## Uncharacterized protein LOC565650 (zgc:174917) in Danio rerio [A8E5P7]

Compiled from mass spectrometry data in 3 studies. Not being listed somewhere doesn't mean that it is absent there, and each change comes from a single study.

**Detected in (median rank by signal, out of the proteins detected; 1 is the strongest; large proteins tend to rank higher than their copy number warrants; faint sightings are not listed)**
- larva — #2700 of 6000 (1 study)
- larval trunk — #3200 of 5700 (1 study)
- sperm — #3200 of 4700 (1 study)

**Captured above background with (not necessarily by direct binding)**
- BONCAT (DBCO-agarose click) pull-downs from whole zebrafish larvae | AHA-labeled (4 mM, 48 h) vs unlabeled control | quantified only in AHA 48 h (n=3)